I7G9T4 (Macaca fascicularis brain cDNA clone: QtrA-18020, similar to human similar to FLJ27099 protein (LOC388078), mRNA, RefSeq: XM_370835.1), Macaca fascicularis

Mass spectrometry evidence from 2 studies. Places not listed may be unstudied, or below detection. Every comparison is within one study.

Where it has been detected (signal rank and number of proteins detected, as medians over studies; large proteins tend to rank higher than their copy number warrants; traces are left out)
* liver [no. 59 of 4300 (1 study)]
* spinal cord [no. 180 of 5200 (1 study)]
* cerebral cortex [no. 2000 of 5300 (1 study)]